**Toxoplasma gondii kringle domain-containing protein (TGGT1_261080)**

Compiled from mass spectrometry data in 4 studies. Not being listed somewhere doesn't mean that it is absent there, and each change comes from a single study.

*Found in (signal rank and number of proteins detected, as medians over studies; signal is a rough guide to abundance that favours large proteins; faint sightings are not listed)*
- tachyzoites — no. 890 of 4800 (2 studies, 540 to 1200)
- cultured cells — no. 1100 of 2600 (1 study)

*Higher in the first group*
- iron depletion (deferoxamine) vs control [Toxoplasma gondii GT1 tachyzoites purified from infected human foreskin fibroblast cultures]: 1.8-fold (n=3)

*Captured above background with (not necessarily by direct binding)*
- CRMPB-TurboID biotinylation vs untagged control [streptavidin pull-downs from extracellular Toxoplasma gondii RH tachyzoites after biotin labelling]: quantified only in CRMPB-TurboID (n=2)